== Small molecules identified in human feces by untargeted LC-MS/MS ==

Stool samples from human donors were extracted and analysed by C18 reversed-phase liquid chromatography coupled to a quadrupole time-of-flight mass spectrometer. Compounds were named by matching their fragmentation spectra against reference libraries, so only a small subset of the fecal metabolome receives a name.

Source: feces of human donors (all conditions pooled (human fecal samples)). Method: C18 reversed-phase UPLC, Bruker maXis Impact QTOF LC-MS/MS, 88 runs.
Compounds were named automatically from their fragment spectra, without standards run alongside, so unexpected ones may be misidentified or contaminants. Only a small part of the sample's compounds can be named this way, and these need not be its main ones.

molecule,runs_identified_in
Phenylalanine,51/88
12-Ketolithocholic acid,37/88
Tyrosine,34/88
Tetrahydroharman-3-carboxylic acid,31/88
Tryptophan,17/88
Riboflavin,6/88
Lithocholic acid,5/88

Two of the named compounds, lithocholic acid and 12-ketolithocholic acid, are secondary bile acids made by gut bacteria from the primary bile acids secreted by the liver. The aromatic amino acids phenylalanine, tyrosine and tryptophan were identified alongside them. Tetrahydroharman-3-carboxylic acid is a tetrahydro-beta-carboline that forms from tryptophan in foods and most likely comes from the diet.